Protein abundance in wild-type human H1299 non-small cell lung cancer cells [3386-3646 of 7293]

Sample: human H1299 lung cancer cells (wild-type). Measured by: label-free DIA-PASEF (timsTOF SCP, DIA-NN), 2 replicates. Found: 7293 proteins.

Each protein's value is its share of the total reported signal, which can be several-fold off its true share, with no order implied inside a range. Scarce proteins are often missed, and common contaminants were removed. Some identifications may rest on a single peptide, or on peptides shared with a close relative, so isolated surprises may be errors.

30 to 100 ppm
Alpha-aminoadipic semialdehyde synthase, mitochondrial (AASS); ATP-binding cassette sub-family D member 1 (ABCD1); Lysophosphatidylserine lipase ABHD12 (ABHD12); Long-chain-fatty-acid--CoA ligase 5 (ACSL5); Adhesion G protein-coupled receptor L2 (ADGRL2); Activity-dependent neuroprotector homeobox protein (ADNP); RNA demethylase ALKBH5 (ALKBH5); Anaphase-promoting complex subunit 7 (ANAPC7); Ankyrin repeat and LEM domain-containing protein 2 (ANKLE2); Ankyrin repeat domain-containing protein 17 (ANKRD17); AP-3 complex subunit mu-1 (AP3M1); Apoptotic protease-activating factor 1 (APAF1); Methylthioribulose-1-phosphate dehydratase (APIP); Brefeldin A-inhibited guanine nucleotide-exchange protein 2 (ARFGEF2); Arfaptin-1 (ARFIP1); Rho GTPase-activating protein 29 (ARHGAP29); Rho GTPase-activating protein 35 (ARHGAP35); Rho GTPase-activating protein 4 (ARHGAP4); Rho GTPase-activating protein 45 (ARHGAP45); LisH domain-containing protein ARMC9 (ARMC9).
Armadillo-like helical domain-containing protein 3 (ARMH3); ASNSD1 upstream open reading frame protein (ASDURF); Autophagy-related protein 13 (ATG13); Autophagy-related protein 9A (ATG9A); Copper-transporting ATPase 1 (ATP7A); Ataxin-1-like (ATXN1L); Tyrosine-protein kinase receptor UFO (AXL); Dual E2 ubiquitin-conjugating enzyme/E3 ubiquitin-protein ligase BIRC6 (BIRC6); Ribosome biogenesis protein BMS1 homolog (BMS1); Serine hydrolase BPHL (BPHL); BRI3-binding protein (BRI3BP); BSD domain-containing protein 1 (BSDC1); UPF0598 protein C8orf82 (C8orf82); Voltage-dependent calcium channel subunit alpha-2/delta-1 (CACNA2D1); Caveolin-1 (CAV1); Carbonyl reductase [NADPH] 3 (CBR3); Coiled-coil domain-containing protein 93 (CCDC93); G2/mitotic-specific cyclin-B2 (CCNB2); T-complex protein 1 subunit zeta-2 (CCT6B); Membrane cofactor protein (CD46).
CD70 antigen (CD70); Parafibromin (CDC73); CDP-diacylglycerol--inositol 3-phosphatidyltransferase (CDIPT); Cyclin-dependent kinase 4 (CDK4); Mitochondrial tRNA methylthiotransferase CDK5RAP1 (CDK5RAP1); Centromere protein I (CENPI); Centrosome-associated protein 350 (CEP350); Chromodomain-helicase-DNA-binding protein 4 (CHD4); Chromodomain-helicase-DNA-binding protein 5 (CHD5); CCR4-NOT transcription complex subunit 3 (CNOT3); Cytochrome c oxidase assembly factor 6 homolog (COA6); COMM domain-containing protein 4 (COMMD4); Ubiquinone biosynthesis O-methyltransferase, mitochondrial (COQ3); 2-methoxy-6-polyprenyl-1,4-benzoquinol methylase, mitochondrial (COQ5); Cleavage and polyadenylation specificity factor subunit 3 (CPSF3); Quinone oxidoreductase-like protein 1 (CRYZL1); Cystatin-C (CST3); Cleavage stimulation factor subunit 3 (CSTF3); CTTNBP2 N-terminal-like protein (CTTNBP2NL); CUE domain-containing protein 1 (CUEDC1).
CWF19-like protein 1 (CWF19L1); DDB1- and CUL4-associated factor 8 (DCAF8); Dynactin subunit 4 (DCTN4); DNA damage-binding protein 2 (DDB2); Probable ATP-dependent RNA helicase DDX23 (DDX23); Probable ATP-dependent RNA helicase DDX28 (DDX28); Probable ATP-dependent RNA helicase DDX47 (DDX47); Dehydrodolichyl diphosphate synthase complex subunit DHDDS (DHDDS); Dehydrogenase/reductase SDR family member 1 (DHRS1); Dehydrogenase/reductase SDR family member 7B (DHRS7B); Disco-interacting protein 2 homolog A (DIP2A); DmX-like protein 1 (DMXL1); Dysbindin (DTNBP1); tRNA-dihydrouridine(47) synthase [NAD(P)(+)]-like (DUS3L); EF-hand calcium-binding domain-containing protein 7 (EFCAB7); Eukaryotic translation initiation factor 4E type 1B (EIF4E1B); Elongator complex protein 3 (ELP3); Elongator complex protein 5 (ELP5); Endonuclease domain-containing 1 protein (ENDOD1); Ergosterol biosynthetic protein 28 homolog (ERG28).
Endoplasmic reticulum lectin 1 (ERLEC1); Electron transfer flavoprotein-ubiquinone oxidoreductase, mitochondrial (ETFDH); Exocyst complex component 4 (EXOC4); Exocyst complex component 7 (EXOC7); Exosome complex component RRP45 (EXOSC9); Protein FAM177A1 (FAM177A1); Protein FAM210A (FAM210A); Filamin-binding LIM protein 1 (FBLIM1); Formin-like protein 3 (FMNL3); Formin-binding protein 1-like (FNBP1L); Protein farnesyltransferase subunit beta (FNTB); Focadhesin (FOCAD); Plasma alpha-L-fucosidase (FUCA2); GA-binding protein alpha chain (GABPA); Large ribosomal subunit protein mL64 (GADD45GIP1); GTPase-activating protein and VPS9 domain-containing protein 1 (GAPVD1); Grancalcin (GCA); Guanine nucleotide-binding protein subunit beta-4 (GNB4); Dihydroxyacetone phosphate acyltransferase (GNPAT); N-acetylglucosamine-6-sulfatase (GNS).
GPI-anchor transamidase component GPAA1 (GPAA1); G protein-regulated inducer of neurite outgrowth 1 (GPRIN1); Progranulin (GRN); General transcription factor IIE subunit 1 (GTF2E1); 5-taurinomethyluridine-[tRNA] synthase subunit GTPB3, mitochondrial (GTPBP3); Putative GTP-binding protein 6 (GTPBP6); Translation factor GUF1, mitochondrial (GUF1); Beta-glucuronidase (GUSB); Histone H1.10 (H1-10); Histone H2A type 1-J (H2AC14); Very-long-chain (3R)-3-hydroxyacyl-CoA dehydratase 2 (HACD2); Hephaestin (HEPH); Hyaluronan mediated motility receptor (HMMR); 17S U2 SnRNP complex component HTATSF1 (HTATSF1); Isopentenyl-diphosphate Delta-isomerase 1 (IDI1); Alpha-L-iduronidase (IDUA); Protein IMPACT (IMPACT); Importin-8 (IPO8); Inositol-tetrakisphosphate 1-kinase (ITPK1); Protein ITPRID2 (ITPRID2).
Dyslexia-associated protein KIAA0319-like protein (KIAA0319L); Uncharacterized protein KIAA1143 (KIAA1143); Uncharacterized protein KIAA2013 (KIAA2013); Kelch domain-containing protein 4 (KLHDC4); GTPase KRas (KRAS); DNA ligase 1 (LIG1); Leucine-rich repeat-containing protein 20 (LRRC20); E3 ubiquitin-protein ligase LRSAM1 (LRSAM1); Lymphocyte antigen 75 (LY75); Tyrosine-protein kinase Lyn (LYN); Complex III assembly factor LYRM7 (LYRM7); Mitotic spindle assembly checkpoint protein MAD2A (MAD2L1); Magnesium-dependent phosphatase 1 (MDP1); 7SK snRNA methylphosphate capping enzyme (MEPCE); Tyrosine-protein kinase Mer (MERTK); 12S rRNA N(4)-cytidine methyltransferase METTL15 (METTL15); MICAL-like protein 1 (MICALL1); MIF4G domain-containing protein (MIF4GD); Vacuolar fusion protein MON1 homolog B (MON1B); C-type mannose receptor 2 (MRC2).
Double-strand break repair protein MRE11 (MRE11); Large ribosomal subunit protein bL35m (MRPL35); Large ribosomal subunit protein mL42 (MRPL42); Small ribosomal subunit protein uS11m (MRPS11); Metastasis-associated protein MTA1 (MTA1); Microtubule cross-linking factor 2 (MTCL2); Mitochondrial ribosome-associated GTPase 1 (MTG1); Unconventional myosin-If (MYO1F); Neurobeachin-like protein 2 (NBEAL2); Nuclear receptor corepressor 1 (NCOR1); Neuronal calcium sensor 1 (NCS1); Kinetochore protein NDC80 homolog (NDC80); Nuclear distribution protein nudE homolog 1 (NDE1); Merlin (NF2); Nucleolar protein 16 (NOP16); Nucleolar protein 58 (NOP58); Neurogenic locus notch homolog protein 2 (NOTCH2); Nuclear respiratory factor 1 (NRF1); Sterol-4-alpha-carboxylate 3-dehydrogenase, decarboxylating (NSDHL); Cytosolic 5'-nucleotidase 3A (NT5C3A).
NudC domain-containing protein 3 (NUDCD3); ADP-ribose pyrophosphatase, mitochondrial (NUDT9); Nucleoporin NUP35 (NUP35); Nucleoredoxin (NXN); Oxysterol-binding protein-related protein 10 (OSBPL10); Oxysterol-binding protein-related protein 1 (OSBPL1A); Oxysterol-binding protein-related protein 3 (OSBPL3); Osteoclast-stimulating factor 1 (OSTF1); Pantothenate kinase 2, mitochondrial (PANK2); Partitioning defective 6 homolog beta (PARD6B); PCI domain-containing protein 2 (PCID2); Pericentriolar material 1 protein (PCM1); 3-phosphoinositide-dependent protein kinase 1 (PDPK1); PHD finger-like domain-containing protein 5A (PHF5A); Phosphatidylinositol 4-kinase beta (PI4KB); Serine/threonine-protein kinase N1 (PKN1); Pinin (PNN); Protein O-mannosyl-transferase 2 (POMT2); Ribonuclease P protein subunit p29 (POP4); Nuclear inhibitor of protein phosphatase 1 (PPP1R8).
Serine/threonine-protein phosphatase 2A catalytic subunit beta isoform (PPP2CB); Serine/threonine-protein phosphatase 6 regulatory subunit 1 (PPP6R1); Prolyl endopeptidase-like (PREPL); Prostamide/prostaglandin F synthase (PRXL2B); Focal adhesion kinase 1 (PTK2); Tyrosine-protein phosphatase non-receptor type 9 (PTPN9); Ras-related protein Rab-3D (RAB3D); Ras-related protein Rab-4B (RAB4B); Rab9 effector protein with kelch motifs (RABEPK); RAF proto-oncogene serine/threonine-protein kinase (RAF1); Ran-binding protein 10 (RANBP10); Ran-binding protein 9 (RANBP9); Telomere-associated protein RIF1 (RIF1); Serine/threonine-protein kinase RIO3 (RIOK3); Regulator of microtubule dynamics protein 3 (RMDN3); E3 ubiquitin-protein ligase RNF14 (RNF14); Regulation of nuclear pre-mRNA domain-containing protein 1A (RPRD1A); Ras-related GTP-binding protein B (RRAGB); RWD domain-containing protein 1 (RWDD1); SAP30-binding protein (SAP30BP).
N-terminal kinase-like protein (SCYL1); Semaphorin-4B (SEMA4B); Actin-histidine N-methyltransferase (SETD3); SH2 domain-containing protein 4A (SH2D4A); Sialate O-acetylesterase (SIAE); Paired amphipathic helix protein Sin3a (SIN3A); Solute carrier family 12 member 4 (SLC12A4); Long-chain fatty acid transport protein 1 (SLC27A1); Zinc transporter 6 (SLC30A6); Adenosine 3'-phospho 5'-phosphosulfate transporter 1 (SLC35B2); Stromal membrane-associated protein 2 (SMAP2); Small integral membrane protein 12 (SMIM12); Sperm-associated antigen 5 (SPAG5); Proto-oncogene tyrosine-protein kinase Src (SRC); SLIT-ROBO Rho GTPase-activating protein 2 (SRGAP2); SRSF protein kinase 2 (SRPK2); STARD3 N-terminal-like protein (STARD3NL); StAR-related lipid transfer protein 7, mitochondrial (STARD7); Starch-binding domain-containing protein 1 (STBD1); Serine/threonine-protein kinase 38 (STK38).
E3 ubiquitin-protein ligase synoviolin (SYVN1); Transcription initiation factor TFIID subunit 4 (TAF4); Serine/threonine-protein kinase TAO1 (TAOK1); TBC1 domain family member 5 (TBC1D5); Serine/threonine-protein kinase TBK1 (TBK1); F-box-like/WD repeat-containing protein TBL1XR1 (TBL1XR1); TRPM8 channel-associated factor 1 (TCAF1); Transcription elongation factor A protein-like 5 (TCEAL5); Treacle protein (TCOF1); Tyrosyl-DNA phosphodiesterase 1 (TDP1); Tectonin beta-propeller repeat-containing protein 2 (TECPR2); Telomeric repeat-binding factor 2-interacting protein 1 (TERF2IP); Dimethyladenosine transferase 1, mitochondrial (TFB1M); Alpha-globin transcription factor CP2 (TFCP2); Transforming growth factor-beta receptor-associated protein 1 (TGFBRAP1); Transmembrane protein 101 (TMEM101); Trimethyllysine dioxygenase, mitochondrial (TMLHE); Thioredoxin-related transmembrane protein 4 (TMX4); Tumor necrosis factor receptor type 1-associated DEATH domain protein (TRADD); Trafficking protein particle complex subunit 1 (TRAPPC1).
E3 ubiquitin-protein ligase TRIM32 (TRIM32); Thyroid receptor-interacting protein 11 (TRIP11); Peripheral-type benzodiazepine receptor-associated protein 1 (TSPOAP1); Tetratricopeptide repeat protein 27 (TTC27); Upstream-binding protein 1 (UBP1); 2-hydroxyacylsphingosine 1-beta-galactosyltransferase (UGT8); Ubiquinol-cytochrome-c reductase complex assembly factor 3 (UQCC3); Ubiquinol-cytochrome c reductase complex assembly factor 4 (UQCC4); Ubiquitin carboxyl-terminal hydrolase 4 (USP4); Vacuolar protein sorting-associated protein 11 homolog (VPS11); Vacuolar protein sorting-associated protein 26B (VPS26B); Vacuolar protein sorting-associated protein 53 homolog (VPS53); Serine/threonine-protein kinase VRK1 (VRK1); Putative WAS protein family homolog 3 (WASH3P); WASH complex subunit 5 (WASHC5); WD repeat-containing protein 81 (WDR81); NEDD4-like E3 ubiquitin-protein ligase WWP2 (WWP2); Protein YIF1A (YIF1A); Zinc finger C2HC domain-containing protein 1A (ZC2HC1A); Palmitoyltransferase ZDHHC5 (ZDHHC5).
Zinc finger protein 346 (ZNF346).